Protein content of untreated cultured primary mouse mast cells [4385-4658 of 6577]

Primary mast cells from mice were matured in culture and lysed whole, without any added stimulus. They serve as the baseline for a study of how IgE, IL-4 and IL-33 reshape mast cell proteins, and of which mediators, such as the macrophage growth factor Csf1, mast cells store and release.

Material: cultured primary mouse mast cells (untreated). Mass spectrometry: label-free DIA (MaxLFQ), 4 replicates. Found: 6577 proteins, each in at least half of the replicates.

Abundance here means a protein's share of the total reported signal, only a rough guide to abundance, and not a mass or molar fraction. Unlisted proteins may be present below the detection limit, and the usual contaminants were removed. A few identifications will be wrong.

U3 small nucleolar RNA-associated protein 6 homolog (Utp6): 14 ppm; UDP-glucose 4-epimerase (Gale): 14 ppm; Adenosine 3'-phospho 5'-phosphosulfate transporter 1 (Slc35b2): 14 ppm; Mammalian ependymin-related protein 1 (Epdr1): 14 ppm; Mechanosensitive cation channel TMEM63A (Tmem63a): 14 ppm; mRNA-decapping enzyme 1A (Dcp1a): 14 ppm; G-rich sequence factor 1 (Grsf1): 14 ppm; Cell division cycle-associated protein 3 (Cdca3): 14 ppm; Hydroxysteroid dehydrogenase-like protein 2 (Hsdl2): 14 ppm; Phosphatidylinositol 4,5-bisphosphate 3-kinase catalytic subunit delta isoform (Pik3cd): 14 ppm; E3 ubiquitin-protein ligase RING2 (Rnf2): 14 ppm; Propionyl-CoA carboxylase beta chain, mitochondrial (Pccb): 14 ppm; Ribonuclease P protein subunit p38 (Rpp38): 14 ppm; Polycomb protein EED (Eed): 14 ppm; Peroxisomal acyl-coenzyme A oxidase 3 (Acox3): 14 ppm; Serine/threonine-protein kinase D2 (Prkd2): 14 ppm; Synaptogyrin-1 (Syngr1): 14 ppm; MAD2L1-binding protein (Mad2l1bp): 14 ppm; Aprataxin and PNK-like factor (Aplf): 14 ppm; SWI/SNF-related matrix-associated actin-dependent regulator of chromatin subfamily A-like protein 1 (Smarcal1): 14 ppm; DNA repair protein complementing XP-A cells homolog (Xpa): 14 ppm; EKC/KEOPS complex subunit Tprkb (Tprkb): 14 ppm; Protein FAM234A (Fam234a): 14 ppm; Sororin (Cdca5): 14 ppm; Thioredoxin-interacting protein (Txnip): 14 ppm.
H(+)/Cl(-) exchange transporter 5 (Clcn5): 14 ppm; Activating signal cointegrator 1 complex subunit 3 (Ascc3): 13 ppm; E3 ubiquitin-protein ligase TRIM34A (Trim34a): 13 ppm; Presenilin-1 (Psen1): 13 ppm; Chromodomain-helicase-DNA-binding protein 1-like (Chd1l): 13 ppm; SLIT-ROBO Rho GTPase-activating protein 2 (Srgap2): 13 ppm; RILP-like protein 2 (Rilpl2): 13 ppm; PAXIP1-associated glutamate-rich protein 1A (Pagr1a): 13 ppm; Ribosome biogenesis protein NOP53 (Nop53): 13 ppm; Exosome complex component RRP41 (Exosc4): 13 ppm; Pogo transposable element with ZNF domain (Pogz): 13 ppm; N-alpha-acetyltransferase 30 (Naa30): 13 ppm; Leucine-rich repeat-containing protein 1 (Lrrc1): 13 ppm; Drebrin (Dbn1): 13 ppm; Protein S100-A1 (S100a1): 13 ppm; 3-keto-steroid reductase/17-beta-hydroxysteroid dehydrogenase 7 (Hsd17b7): 13 ppm; Complement C3 (C3): 13 ppm; Nuclear factor 1 A-type (Nfia): 13 ppm; Exocyst complex component 6B (Exoc6b): 13 ppm; GTPase HRas (Hras): 13 ppm; Sorting nexin-17 (Snx17): 13 ppm; Exosome complex component RRP45 (Exosc9): 13 ppm; Cytochrome b-c1 complex subunit 9 (Uqcr10): 13 ppm; Polyhomeotic-like protein 2 (Phc2): 13 ppm; ADP-ribosylation factor-like protein 2-binding protein (Arl2bp): 13 ppm.
Nck-associated protein 5-like (Nckap5l): 13 ppm; Protein CTLA-2-beta (Ctla2b): 13 ppm; F-BAR domain only protein 1 (Fcho1): 13 ppm; G1/S-specific cyclin-D2 (Ccnd2): 13 ppm; Large ribosomal subunit protein bL27m (Mrpl27): 13 ppm; Netrin-G2 (Ntng2): 13 ppm; Serine dehydratase-like (Sdsl): 13 ppm; NFATC2-interacting protein (Nfatc2ip): 13 ppm; Glutathione S-transferase kappa 1 (Gstk1): 13 ppm; Sickle tail protein (Skt): 13 ppm; Telomerase protein component 1 (Tep1): 13 ppm; Phosphatidate cytidylyltransferase, mitochondrial (Tamm41): 13 ppm; Ribosome biogenesis protein WDR12 (Wdr12): 13 ppm; Mitochondrial import inner membrane translocase subunit TIM16 (Pam16): 13 ppm; F-box only protein 22 (Fbxo22): 13 ppm; Receptor-type tyrosine-protein phosphatase epsilon (Ptpre): 13 ppm; PHD finger protein 10 (Phf10): 13 ppm; Potassium voltage-gated channel subfamily E member 3 (Kcne3): 13 ppm; ATP-dependent RNA helicase DDX18 (Ddx18): 13 ppm; Bis(5'-nucleosyl)-tetraphosphatase [asymmetrical] (Nudt2): 13 ppm; Fermitin family homolog 2 (Fermt2): 13 ppm; Protein unc-13 homolog B (Unc13b): 13 ppm; ATP-dependent RNA helicase DDX54 (Ddx54): 13 ppm; Dehydrogenase/reductase SDR family member 7B (Dhrs7b): 13 ppm; ATPase family AAA domain-containing protein 5 (Atad5): 13 ppm.
Glycogen [starch] synthase, muscle (Gys1): 13 ppm; Dual specificity protein phosphatase 12 (Dusp12): 13 ppm; RNA polymerase II elongation factor ELL (Ell): 13 ppm; Apoptotic protease-activating factor 1 (Apaf1): 13 ppm; Cold-inducible RNA-binding protein (Cirbp): 13 ppm; Histone-lysine N-methyltransferase 2B (Kmt2b): 13 ppm; Male-specific lethal 1 homolog (Msl1): 13 ppm; Multiple ankyrin repeats single KH domain-binding protein 3 (Maskbp3): 13 ppm; Eukaryotic translation initiation factor 4E transporter (Eif4enif1): 13 ppm; Kelch-like ECH-associated protein 1 (Keap1): 13 ppm; RAS guanyl-releasing protein 4 (Rasgrp4): 13 ppm; FYVE, RhoGEF and PH domain-containing protein 2 (Fgd2): 13 ppm; Ribosome biogenesis protein SLX9 homolog (Slx9): 13 ppm; Pseudouridylate synthase 7 homolog (Pus7): 13 ppm; THO complex subunit 7 homolog (Thoc7): 13 ppm; Very-long-chain (3R)-3-hydroxyacyl-CoA dehydratase 3 (Hacd3): 13 ppm; Serine/threonine-protein kinase MRCK beta (Cdc42bpb): 13 ppm; Rho-related GTP-binding protein RhoF (Rhof): 13 ppm; Peptidyl-prolyl cis-trans isomerase F, mitochondrial (Ppif): 13 ppm; Ubiquitin-associated domain-containing protein 1 (Ubac1): 13 ppm; Tyrosyl-DNA phosphodiesterase 2 (Tdp2): 13 ppm; Beclin 1-associated autophagy-related key regulator (Atg14): 13 ppm; Conserved oligomeric Golgi complex subunit 7 (Cog7): 13 ppm; Cell division cycle-associated protein 2 (Cdca2): 13 ppm; Thioredoxin domain-containing protein 9 (Txndc9): 13 ppm.
E3 ubiquitin-protein ligase Praja-1 (Pja1): 13 ppm; Tricarboxylate transport protein, mitochondrial (Slc25a1): 13 ppm; Acyl-coenzyme A thioesterase MBLAC2 (Mblac2): 13 ppm; Syntaxin-18 (Stx18): 13 ppm; Ribonuclease P protein subunit p30 (Rpp30): 13 ppm; Protein SFI1 homolog (Sfi1): 13 ppm; Trafficking protein particle complex subunit 1 (Trappc1): 13 ppm; Ras GTPase-activating protein 2 (Rasa2): 13 ppm; ADP-ribosylation factor-like protein 15 (Arl15): 13 ppm; Diablo IAP-binding mitochondrial protein (Diablo): 13 ppm; DNA-directed RNA polymerases I and III subunit RPAC1 (Polr1c): 13 ppm; Phosphatidylinositol-3-phosphate phosphatase MTMR1 (Mtmr1): 13 ppm; Transmembrane protein 192 (Tmem192): 13 ppm; Equilibrative nucleoside transporter 1 (Slc29a1): 13 ppm; Transcriptional adapter (Tada2b): 13 ppm; Protein NYNRIN (Nynrin): 13 ppm; Adenylate cyclase type 7 (Adcy7): 13 ppm; HECT and RLD domain-containing E3 ubiquitin protein ligase family member 1 (Herc1): 13 ppm; Ribosomal biogenesis protein LAS1L (Las1l): 13 ppm; Small ribosomal subunit protein bS16m (Mrps16): 13 ppm; Receptor-type tyrosine-protein phosphatase S (Ptprs): 13 ppm; E3 ubiquitin-protein ligase RAD18 (Rad18): 13 ppm; Protein phosphatase 1 regulatory subunit 37 (Ppp1r37): 13 ppm; Integrator complex subunit 7 (Ints7): 13 ppm; tRNA (adenine(58)-N(1))-methyltransferase non-catalytic subunit TRM6 (Trmt6): 13 ppm.
DNA excision repair protein ERCC-5 (Ercc5): 13 ppm; Alpha-1,3-mannosyl-glycoprotein 4-beta-N-acetylglucosaminyltransferase B (Mgat4b): 13 ppm; DnaJ homolog subfamily C member 11 (Dnajc11): 13 ppm; Dehydrogenase/reductase SDR family member 7 (Dhrs7): 13 ppm; Glutathione S-transferase Mu 5 (Gstm5): 13 ppm; Tight junction protein ZO-3 (Tjp3): 13 ppm; RNA-binding protein 45 (Rbm45): 13 ppm; Long-chain fatty acid transport protein 1 (Slc27a1): 13 ppm; Nonsense-mediated mRNA decay factor SMG8 (Smg8): 13 ppm; Microfibril-associated glycoprotein 3 (Mfap3): 13 ppm; Insulin-like growth factor 1 receptor (Igf1r): 13 ppm; Large ribosomal subunit protein uL30m (Mrpl30): 13 ppm; STING ER exit protein (Steep1): 13 ppm; Protein-associating with the carboxyl-terminal domain of ezrin (Scyl3): 13 ppm; ER degradation-enhancing alpha-mannosidase-like protein 3 (Edem3): 13 ppm; Metal transporter CNNM3 (Cnnm3): 13 ppm; Anaphase-promoting complex subunit 16 (Anapc16): 13 ppm; 3'(2'),5'-bisphosphate nucleotidase 1 (Bpnt1): 13 ppm; Kinetochore protein NDC80 homolog (Ndc80): 13 ppm; Deoxyguanosine kinase, mitochondrial (Dguok): 13 ppm; Actin-related protein 5 (Actr5): 13 ppm; Metalloreductase STEAP3 (Steap3): 13 ppm; Negative elongation factor B (Nelfb): 13 ppm; Neuronal membrane glycoprotein M6-a (Gpm6a): 13 ppm; E3 SUMO-protein ligase CBX4 (Cbx4): 13 ppm.
Interferon alpha/beta receptor 2 (Ifnar2): 13 ppm; Ubiquitin carboxyl-terminal hydrolase 48 (Usp48): 13 ppm; RNA polymerase II-associated protein 1 (Rpap1): 13 ppm; RING finger protein 11 (Rnf11): 13 ppm; B-cell CLL/lymphoma 9-like protein (Bcl9l): 13 ppm; NEDD4-binding protein 2 (N4bp2): 13 ppm; Thymidylate synthase (Tyms): 13 ppm; Deubiquitinase MYSM1 (Mysm1): 13 ppm; BLOC-1-related complex subunit 8 (Borcs8): 13 ppm; Interferon gamma receptor 1 (Ifngr1): 13 ppm; Solute carrier family 66 member 3 (Slc66a3): 13 ppm; Endothelial transcription factor GATA-2 (Gata2): 13 ppm; Zinc finger HIT domain-containing protein 2 (Znhit2): 13 ppm; Protein Atg16l2 (Atg16l2): 13 ppm; RNA demethylase ALKBH5 (Alkbh5): 13 ppm; Serine/threonine-protein phosphatase 4 regulatory subunit 3B (Ppp4r3b): 13 ppm; CX3C chemokine receptor 1 (Cx3cr1): 13 ppm; Large ribosomal subunit protein uL18m (Mrpl18): 13 ppm; Bromodomain adjacent to zinc finger domain protein 2A (Baz2a): 13 ppm; Protein PIMREG (Pimreg): 13 ppm; Nucleolar protein 12 (Nol12): 13 ppm; Casein kinase I isoform gamma-1 (Csnk1g1): 13 ppm; E3 ubiquitin-protein ligase Trim36 (Trim36): 13 ppm; Endoribonuclease LACTB2 (Lactb2): 13 ppm; H/ACA ribonucleoprotein complex non-core subunit NAF1 (Naf1): 12 ppm.
General transcription factor IIE subunit 1 (Gtf2e1): 12 ppm; Glutamine amidotransferase-like class 1 domain-containing protein 1 (Gatd1): 12 ppm; Peroxisomal bifunctional enzyme (Ehhadh): 12 ppm; TBC1 domain family member 2B (Tbc1d2b): 12 ppm; V-set and immunoglobulin domain-containing protein 10-like (Vsig10l): 12 ppm, found in 2 of 4; Centromere protein C (Cenpc): 12 ppm; Nucleolar protein 3 (Nol3): 12 ppm; Ribosomal RNA processing protein 36 homolog (Rrp36): 12 ppm; Rho guanine nucleotide exchange factor 12 (Arhgef12): 12 ppm; NTPase KAP family P-loop domain-containing protein 1 (Nkpd1): 12 ppm; Unconventional myosin-Id (Myo1d): 12 ppm; Zinc finger protein 467 (Znf467): 12 ppm; Derlin-1 (Derl1): 12 ppm; NF-kappa-B-repressing factor (Nkrf): 12 ppm; Bcl-2-like protein 1 (Bcl2l1): 12 ppm; Regulation of nuclear pre-mRNA domain-containing protein 1A (Rprd1a): 12 ppm; WD repeat-containing protein 20 (Wdr20): 12 ppm; Son of sevenless homolog 1 (Sos1): 12 ppm; tRNA (adenine(37)-N6)-methyltransferase (Trmo): 12 ppm; Condensin-2 complex subunit H2 (Ncaph2): 12 ppm; Putative E3 ubiquitin-protein ligase UBR7 (Ubr7): 12 ppm; Protein CASC3 (Casc3): 12 ppm; Protein Abitram (Abitram): 12 ppm; DNA mismatch repair protein Msh2 (Msh2): 12 ppm; Coiled-coil domain-containing protein 186 (Ccdc186): 12 ppm.
Exosome complex component RRP40 (Exosc3): 12 ppm; Ubiquitin carboxyl-terminal hydrolase 3 (Usp3): 12 ppm; Protein phosphatase 1 regulatory subunit (Ppp1r3d): 12 ppm; Protein-L-isoaspartate O-methyltransferase domain-containing protein 2 (Pcmtd2): 12 ppm; AT-rich interactive domain-containing protein 2 (Arid2): 12 ppm; Forkhead box protein K2 (Foxk2): 12 ppm; RNA-binding motif, single-stranded-interacting protein 2 (Rbms2): 12 ppm; Centrosomal protein of 57 kDa (Cep57): 12 ppm; Vacuolar protein sorting-associated protein 53 homolog (Vps53): 12 ppm; Deoxyribonuclease TATDN1 (Tatdn1): 12 ppm; Geminin (Gmnn): 12 ppm; DNA excision repair protein ERCC-6 (Ercc6): 12 ppm; CCR4-NOT transcription complex subunit 8 (Cnot8): 12 ppm; tRNA-dihydrouridine(20) synthase [NAD(P)+]-like (Dus2): 12 ppm; RISC-loading complex subunit TARBP2 (Tarbp2): 12 ppm; NADH dehydrogenase [ubiquinone] 1 alpha subcomplex assembly factor 4 (Ndufaf4): 12 ppm; Ribonucleoside-diphosphate reductase subunit M2 (Rrm2): 12 ppm; Egl nine homolog 1 (Egln1): 12 ppm; DNA excision repair protein ERCC-6-like (Ercc6l): 12 ppm; Dual specificity calcium/calmodulin-dependent 3',5'-cyclic nucleotide phosphodiesterase 1C (Pde1c): 12 ppm; Enolase-phosphatase E1 (Enoph1): 12 ppm; Terminal nucleotidyltransferase 4B (Tent4b): 12 ppm; PHD and RING finger domain-containing protein 1 (Phrf1): 12 ppm; Transmembrane emp24 domain-containing protein 3 (Tmed3): 12 ppm; Golgi-associated PDZ and coiled-coil motif-containing protein (Gopc): 12 ppm.
Enoyl-[acyl-carrier-protein] reductase, mitochondrial (Mecr): 12 ppm; Tudor domain-containing protein 7 (Tdrd7): 12 ppm; E3 ubiquitin-protein ligase XIAP (Xiap): 12 ppm; RNA-binding motif, single-stranded-interacting protein 1 (Rbms1): 12 ppm; Centrin-4 (Cetn4): 12 ppm; N-alpha-acetyltransferase 10 (Naa10): 12 ppm; BCL2/adenovirus E1B 19 kDa protein-interacting protein 2 (Bnip2): 12 ppm; Beta-1,4 N-acetylgalactosaminyltransferase 1 (B4galnt1): 12 ppm; Fasciculation and elongation protein zeta-2 (Fez2): 12 ppm; Protein furry homolog (Fry): 12 ppm; RelA-associated inhibitor (Ppp1r13l): 12 ppm; Zinc finger and SCAN domain-containing protein 21 (Zscan21): 12 ppm; CMP-sialic acid transporter (Slc35a1): 12 ppm; Solute carrier family 45 member 3 (Slc45a3): 12 ppm; Antigen peptide transporter 1 (Tap1): 12 ppm; EPM2A-interacting protein 1 (Epm2aip1): 12 ppm; Pleckstrin homology domain-containing family A member 2 (Plekha2): 12 ppm; Large ribosomal subunit protein bL21m (Mrpl21): 12 ppm; E3 ubiquitin-protein transferase MAEA (Maea): 12 ppm; Mitochondrial import inner membrane translocase subunit Tim29 (Timm29): 12 ppm; Coiled-coil domain-containing protein 50 (Ccdc50): 12 ppm; ATP-dependent 6-phosphofructokinase, liver type (Pfkl): 12 ppm; Zinc finger protein 652 (Znf652): 12 ppm; THO complex subunit 6 homolog (Thoc6): 12 ppm; Meiosis-specific protein MEI4 (Mei4): 12 ppm.
Geranylgeranyl transferase type-1 subunit beta (Pggt1b): 12 ppm; Secernin-2 (Scrn2): 12 ppm; NAD-dependent protein deacetylase sirtuin-1 (Sirt1): 12 ppm; Lipopolysaccharide-responsive and beige-like anchor protein (Lrba): 12 ppm; Twisted gastrulation protein homolog 1 (Twsg1): 12 ppm; Zinc finger protein 362 (Zfp362): 12 ppm; Transcription factor IIIB 90 kDa subunit (Brf1): 12 ppm; Pachytene checkpoint protein 2 homolog (Trip13): 12 ppm; Round spermatid basic protein 1-like (Rsbn1l): 12 ppm; Chromobox protein homolog 6 (Cbx6): 12 ppm; Cyclic AMP-responsive element-binding protein 3-like protein 1 (Creb3l1): 12 ppm; Multivesicular body subunit 12A (Mvb12a): 12 ppm; Uroporphyrinogen-III synthase (Uros): 12 ppm; FYVE and coiled-coil domain-containing protein 1 (Fyco1): 12 ppm; UAP56-interacting factor (Fyttd1): 12 ppm; E3 ubiquitin-protein ligase CBL-B (Cblb): 12 ppm; RNA cytidine acetyltransferase (Nat10): 12 ppm; Proteasome assembly chaperone 3 (Psmg3): 12 ppm; Spliceosome-associated protein CWC27 homolog (Cwc27): 12 ppm; Ribonucleoside-diphosphate reductase large subunit (Rrm1): 12 ppm; Protein SDA1 homolog (Sdad1): 12 ppm; E3 ubiquitin-protein ligase RNF185 (Rnf185): 12 ppm; Protein diaphanous homolog 2 (Diaph2): 12 ppm; DNA-directed RNA polymerase II subunit GRINL1A (Polr2m): 12 ppm.